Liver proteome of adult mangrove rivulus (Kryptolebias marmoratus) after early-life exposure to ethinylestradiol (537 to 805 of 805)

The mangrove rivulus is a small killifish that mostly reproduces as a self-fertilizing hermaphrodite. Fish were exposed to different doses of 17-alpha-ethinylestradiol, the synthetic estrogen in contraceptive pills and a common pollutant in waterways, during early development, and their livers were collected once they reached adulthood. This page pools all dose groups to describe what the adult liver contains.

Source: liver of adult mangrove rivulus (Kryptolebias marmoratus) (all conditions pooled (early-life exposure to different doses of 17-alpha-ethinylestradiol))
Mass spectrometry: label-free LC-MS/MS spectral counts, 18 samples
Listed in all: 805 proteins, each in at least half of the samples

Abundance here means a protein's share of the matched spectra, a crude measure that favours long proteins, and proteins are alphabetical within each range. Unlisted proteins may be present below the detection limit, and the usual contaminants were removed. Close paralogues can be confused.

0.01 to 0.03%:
protein SET-like (XP_017259659.1); complement C3-like (XP_017259704.1); eukaryotic translation initiation factor 2A (XP_017260011.1); tubulin alpha-1C chain-like (XP_017260096.1); arylsulfatase A (XP_017261445.1); peptidyl-prolyl cis-trans isomerase FKBP4 (XP_017261748.1); protein CDV3 homolog isoform X1 (XP_017261789.1); XP_017261835.1; glycine--tRNA ligase (XP_017261915.1); myosin regulatory light chain 2, smooth muscle minor isoform-like (XP_017262273.1); cystatin-B-like (XP_017262280.1); hydroxysteroid 11-beta-dehydrogenase 1-like protein (XP_017262407.1); tropomyosin alpha-4 chain isoform X3 (XP_017262714.1); enoyl-CoA hydratase domain-containing protein 2, mitochondrial (XP_017262763.1); programmed cell death protein 4-like (XP_017263606.1); XP_017264024.1; peptidyl-prolyl cis-trans isomerase FKBP3 (XP_017264508.1); 40S ribosomal protein S29 (XP_017264576.1); XP_017264655.1; peptidyl-prolyl cis-trans isomerase FKBP1A-like (XP_017264876.1); glutamine--tRNA ligase (XP_017265269.1); glyceraldehyde-3-phosphate dehydrogenase, testis-specific (XP_017265470.1); stomatin-like protein 2, mitochondrial (XP_017266005.1); XP_017266142.1; enoyl-CoA hydratase domain-containing protein 3, mitochondrial (XP_017267115.1); eukaryotic translation initiation factor 2 subunit 1 (XP_017267402.1); T-complex protein 1 subunit alpha (XP_017267532.1); fumarylacetoacetate hydrolase domain-containing protein 2-like (XP_017267616.1); threonine--tRNA ligase, cytoplasmic (XP_017267712.1).
NADH dehydrogenase [ubiquinone] iron-sulfur protein 4, mitochondrial (XP_017267757.1); betaine--homocysteine S-methyltransferase 1 (XP_017267822.1); UDP-glucuronosyltransferase 2A2-like (XP_017267828.1); ester hydrolase C11orf54 homolog (XP_017268048.1); XP_017268287.1; NADH dehydrogenase [ubiquinone] iron-sulfur protein 7, mitochondrial (XP_017268803.1); XP_017269382.1; ran-specific GTPase-activating protein (XP_017270065.1); apolipoprotein A-IV-like (XP_017270776.1); pyruvate kinase PKM-like isoform X1 (XP_017271104.1); glutathione peroxidase 1-like (XP_017271217.1); bile acid-CoA:amino acid N-acyltransferase-like (XP_017271285.1); XP_017271905.1; plasma protease C1 inhibitor-like (XP_017272100.1); NADH dehydrogenase [ubiquinone] 1 alpha subcomplex subunit 6 (XP_017272143.1); KH domain-containing, RNA-binding, signal transduction-associated protein 1-like (XP_017272194.1); obg-like ATPase 1 (XP_017272354.1); XP_017272442.1; heterogeneous nuclear ribonucleoprotein A0-like (XP_017273011.1); XP_017273059.1; vesicle-associated membrane protein-associated protein B/C isoform X1 (XP_017273300.1); cytosol aminopeptidase isoform X1 (XP_017273495.1); dihydrolipoyllysine-residue acetyltransferase component of pyruvate dehydrogenase complex, mitochondrial (XP_017273533.1); high mobility group protein B1 (XP_017273575.1); XP_017273704.1; cytochrome b-c1 complex subunit 2, mitochondrial isoform X2 (XP_017273742.1); tetratricopeptide repeat protein 38 (XP_017274360.1); cathepsin L-like (XP_017275247.1); membrane-associated progesterone receptor component 1 (XP_017275310.1).
UDP-glucuronosyltransferase 1-1-like (XP_017275648.1); peroxisomal trans-2-enoyl-CoA reductase (XP_017275664.1); peroxiredoxin-6-like (XP_017275728.1); XP_017275788.1; actin-related protein 2/3 complex subunit 5 (XP_017275864.1); NADH dehydrogenase [ubiquinone] iron-sulfur protein 6, mitochondrial (XP_017276497.1); NADH dehydrogenase [ubiquinone] 1 beta subcomplex subunit 10 (XP_017277368.1); parvalbumin beta-like (XP_017277413.1); retinol dehydrogenase 11-like (XP_017278253.1); eukaryotic translation initiation factor 4B isoform X1 (XP_017278390.1); ubiquitin-conjugating enzyme E2 N (XP_017278437.1); XP_017279074.1; persulfide dioxygenase ETHE1, mitochondrial-like (XP_017279168.1); lysosomal alpha-mannosidase (XP_017279237.1); XP_017279506.1; XP_017279578.1; heterogeneous nuclear ribonucleoprotein A/B-like (XP_017279670.1); delta-1-pyrroline-5-carboxylate synthase isoform X1 (XP_017279833.1); lupus La protein (XP_017279876.1); XP_017279935.1; 39S ribosomal protein L12, mitochondrial (XP_017280825.1); complement C3-like (XP_017281091.1); far upstream element-binding protein 3-like isoform X5 (XP_017281309.1); lactoylglutathione lyase (XP_017281354.1); 5-beta-cholestane-3-alpha,7-alpha-diol 12-alpha-hydroxylase-like (XP_017281433.1); ATP synthase subunit g, mitochondrial-like (XP_017281449.1); tubulin beta-4B chain (XP_017281643.1); rab GDP dissociation inhibitor beta-like (XP_017281856.1); XP_017282487.1.
40S ribosomal protein S24 isoform X1 (XP_017283017.1); T-complex protein 1 subunit eta (XP_017283539.1); NADH dehydrogenase [ubiquinone] 1 beta subcomplex subunit 4 (XP_017283891.1); complement factor H (XP_017284625.1); XP_017284819.1; protein phosphatase 1 regulatory subunit 1B isoform X1 (XP_017284968.1); propionyl-CoA carboxylase alpha chain, mitochondrial (XP_017285853.1); non-histone chromosomal protein HMG-14B-like (XP_017286590.1); short-chain specific acyl-CoA dehydrogenase, mitochondrial (XP_017286705.1); histone H1-like (XP_017286772.1); XP_017287072.1; microsomal glutathione S-transferase 1 (XP_017287152.1); spectrin beta chain, non-erythrocytic 1-like isoform X3 (XP_017287441.1); 2-oxoglutarate dehydrogenase, mitochondrial isoform X1 (XP_017287762.1); proteasome activator complex subunit 1 (XP_017287802.1); hemopexin-like (XP_017288315.1); creatine kinase U-type, mitochondrial-like (XP_017288387.1); type-4 ice-structuring protein LS-12-like (XP_017288781.1); coiled-coil-helix-coiled-coil-helix domain-containing protein 2 (XP_017288848.1); reticulon-4 isoform X1 (XP_017289158.1); 60S ribosomal protein L5 (XP_017289224.1); ubiquinone biosynthesis protein COQ9, mitochondrial isoform X2 (XP_017289687.1); XP_017290134.1; cytochrome c oxidase subunit NDUFA4-like (XP_017290504.1); alpha-aminoadipic semialdehyde synthase, mitochondrial (XP_017290871.1); XP_017291039.1; probable low-specificity L-threonine aldolase 2 (XP_017291186.1); SAP domain-containing ribonucleoprotein (XP_017291392.1); propionyl-CoA carboxylase beta chain, mitochondrial (XP_017291916.1).
fibrinogen beta chain (XP_017292491.1); sorting nexin-1-like (XP_017292501.1); XP_017292648.1; stromal cell-derived factor 2-like (XP_017292666.1); 3-hydroxyanthranilate 3,4-dioxygenase isoform X1 (XP_017293451.1); eukaryotic translation initiation factor 1b (XP_017293788.1); proline synthase co-transcribed bacterial homolog protein (XP_017293889.1); bifunctional purine biosynthesis protein PURH (XP_017294195.1); translation machinery-associated protein 7 (XP_017294424.1); protein MGARP isoform X1 (XP_017294664.1); voltage-dependent anion-selective channel protein 2-like (XP_017294714.1); lysine--tRNA ligase isoform X2 (XP_017295209.1); glutaredoxin-3 (XP_017295579.1); sepiapterin reductase (XP_017295613.1); XP_017295656.1; apolipoprotein Eb-like isoform X1 (XP_017295753.1); proteasome subunit beta type-6 (XP_017295843.1); acyl-CoA synthetase family member 2, mitochondrial-like, partial (XP_017296136.1); XP_017296151.1; glycine cleavage system H protein, mitochondrial (XP_017296399.1); translocon-associated protein subunit alpha isoform X2 (XP_017296545.1); C-type lectin domain family 10 member A-like, partial (XP_017297618.1); XP_017297668.1.

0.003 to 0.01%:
prothrombin (XP_017259263.1); methylmalonyl-CoA epimerase, mitochondrial (XP_017259398.1); B-cell receptor-associated protein 31 isoform X1 (XP_017259507.1); thymidine phosphorylase (XP_017259585.1); NADH dehydrogenase [ubiquinone] 1 alpha subcomplex subunit 2 (XP_017260292.1); 40S ribosomal protein S4, Y-like, partial (XP_017260350.1); prohibitin-2-like (XP_017260560.1); bifunctional purine biosynthesis protein PURH-like, partial (XP_017260594.1); acyl-CoA synthetase family member 2, mitochondrial-like, partial (XP_017260639.1); proteasome subunit beta type-7-like isoform X1 (XP_017260766.1); profilin-1-like (XP_017260784.1); alpha-2-macroglobulin, partial (XP_017260893.1); long-chain-fatty-acid--CoA ligase 1 isoform X1 (XP_017261361.1).
probable 2-oxoglutarate dehydrogenase E1 component DHKTD1, mitochondrial isoform X4 (XP_017261616.1); eukaryotic translation initiation factor 3 subunit B (XP_017261774.1); lysosome membrane protein 2 isoform X1 (XP_017263414.1); XP_017263429.1; glutathione reductase, mitochondrial isoform X1 (XP_017263496.1); cytochrome P450 4V2 isoform X1 (XP_017263932.1); proteasome subunit alpha type-6 isoform X1 (XP_017264488.1); XP_017264729.1; 26S protease regulatory subunit 4 (XP_017264752.1); chloride intracellular channel protein 5-like isoform X1 (XP_017264753.1); lysosomal alpha-glucosidase-like (XP_017264816.1); eukaryotic translation initiation factor 3 subunit H (XP_017265305.1); XP_017265895.1.
keratin, type I cytoskeletal 18-like (XP_017265984.1); NADH dehydrogenase [ubiquinone] 1 alpha subcomplex subunit 8 (XP_017266010.1); small nuclear ribonucleoprotein Sm D3 (XP_017266128.1); coatomer subunit alpha (XP_017266575.1); aminomethyltransferase, mitochondrial (XP_017266700.1); single-stranded DNA-binding protein, mitochondrial (XP_017266976.1); cytoskeleton-associated protein 4 (XP_017266982.1); hydroxymethylglutaryl-CoA lyase, mitochondrial (XP_017267070.1); epididymal secretory protein E1 (XP_017267149.1); XP_017267204.1; transmembrane protein 214 (XP_017267218.1); 3-oxoacyl-[acyl-carrier-protein] reductase FabG-like (XP_017267768.1); GTP cyclohydrolase 1 feedback regulatory protein (XP_017268404.1).
eukaryotic translation initiation factor 3 subunit E-A (XP_017268740.1); CD209 antigen-like protein E (XP_017268939.1); XP_017269103.1; protein transport protein Sec24D (XP_017269960.1); coatomer subunit gamma-2 (XP_017270215.1); valine--tRNA ligase (XP_017270831.1); ATPase family AAA domain-containing protein 3A (XP_017271215.1); elongation factor Ts, mitochondrial (XP_017271525.1); 3-mercaptopyruvate sulfurtransferase (XP_017271728.1); NADH dehydrogenase [ubiquinone] 1 subunit C2-like (XP_017271904.1); XP_017271988.1; 28 kDa heat- and acid-stable phosphoprotein (XP_017272038.1); cathepsin D (XP_017272177.1).
glutamine--fructose-6-phosphate aminotransferase [isomerizing] 1 (XP_017272800.1); peptidyl-prolyl cis-trans isomerase D (XP_017273005.1); glutathione S-transferase Mu 3-like (XP_017273366.1); proteasome subunit beta type-1 (XP_017274158.1); citrate synthase, mitochondrial (XP_017274764.1); small nuclear ribonucleoprotein Sm D2 (XP_017275510.1); NADH dehydrogenase [ubiquinone] 1 beta subcomplex subunit 3 (XP_017275651.1); profilin-2-like isoform X1 (XP_017275848.1); kininogen-1 (XP_017275996.1); N(G),N(G)-dimethylarginine dimethylaminohydrolase 1 isoform X1 (XP_017276001.1); OTU domain-containing protein 6B (XP_017276100.1); UDP-glucuronosyltransferase-like (XP_017276251.1); T-complex protein 1 subunit zeta (XP_017276723.1).
ATPase inhibitor, mitochondrial (XP_017277652.1); ribulose-phosphate 3-epimerase (XP_017278114.1); heterogeneous nuclear ribonucleoprotein A3 (XP_017278238.1); XP_017278307.1; WD repeat-containing protein 1 (XP_017278413.1); XP_017278687.1; omega-amidase NIT2 (XP_017278897.1); cytochrome b-c1 complex subunit 8 (XP_017279608.1); PDZ and LIM domain protein 1 (XP_017279717.1); retinol dehydrogenase 7-like (XP_017279957.1); farnesyl pyrophosphate synthase (XP_017280454.1); 26S proteasome non-ATPase regulatory subunit 4-like (XP_017280566.1); pyrroline-5-carboxylate reductase 1, mitochondrial-like (XP_017280776.1).
ADP-ribosylation factor 1 (XP_017281505.1); probable acyl-CoA dehydrogenase 6 (XP_017281634.1); very long-chain specific acyl-CoA dehydrogenase, mitochondrial (XP_017281736.1); neurofilament heavy polypeptide-like (XP_017281954.1); catenin alpha-1 (XP_017282131.1); nucleolar protein 58 isoform X1 (XP_017282280.1); peroxisomal acyl-coenzyme A oxidase 3 (XP_017282516.1); eukaryotic initiation factor 4A-I (XP_017282552.1); cytochrome P450 2K1-like (XP_017282864.1); transcription factor BTF3 (XP_017283052.1); glyceraldehyde-3-phosphate dehydrogenase-like (XP_017283132.1); putative L-aspartate dehydrogenase (XP_017283623.1); THO complex subunit 4 isoform X1 (XP_017283668.1).
GTP-binding nuclear protein Ran (XP_017283745.1); serine/threonine-protein phosphatase 2A 65 kDa regulatory subunit A beta isoform (XP_017284507.1); T-complex protein 1 subunit gamma (XP_017285087.1); dipeptidyl peptidase 1 (XP_017286474.1); dolichyl-diphosphooligosaccharide--protein glycosyltransferase subunit STT3A (XP_017286625.1); copine-1 (XP_017286976.1); XP_017287121.1; ubiquitin-conjugating enzyme E2 L3-like (XP_017287743.1); 26S protease regulatory subunit 10B (XP_017288239.1); mannose-6-phosphate isomerase isoform X1 (XP_017288389.1); clathrin interactor 1-like (XP_017288538.1); signal recognition particle 19 kDa protein (XP_017288550.1); XP_017288945.1.
ornithine aminotransferase, mitochondrial (XP_017289482.1); protein PRRC1 (XP_017289530.1); XP_017290315.1; voltage-dependent anion-selective channel protein 2-like isoform X1 (XP_017290549.1); 4-hydroxy-2-oxoglutarate aldolase, mitochondrial (XP_017291071.1); UV excision repair protein RAD23 homolog A (XP_017291184.1); cytidine deaminase-like (XP_017291623.1); lysosomal acid phosphatase (XP_017292782.1); signal recognition particle 54 kDa protein (XP_017293132.1); XP_017293190.1; prefoldin subunit 2 (XP_017293720.1); 26S protease regulatory subunit 7 (XP_017294241.1); cytochrome P450 2F2-like (XP_017294468.1).
aldehyde dehydrogenase family 16 member A1 (XP_017294564.1); enoyl-CoA delta isomerase 1, mitochondrial (XP_017294567.1); triokinase/FMN cyclase isoform X1 (XP_017294696.1); complement factor I (XP_017294914.1); creatine kinase M-type (XP_017294950.1); XP_017295452.1; XP_017295517.1; eukaryotic translation initiation factor 1A, X-chromosomal (XP_017296069.1); small nuclear ribonucleoprotein-associated protein B' (XP_017296217.1); importin subunit beta-1 isoform X1 (XP_017296438.1); eukaryotic translation initiation factor 3 subunit A isoform X1 (XP_017296551.1); phenylalanine--tRNA ligase beta subunit (XP_017296606.1); ELAV-like protein 1 (XP_017296642.1).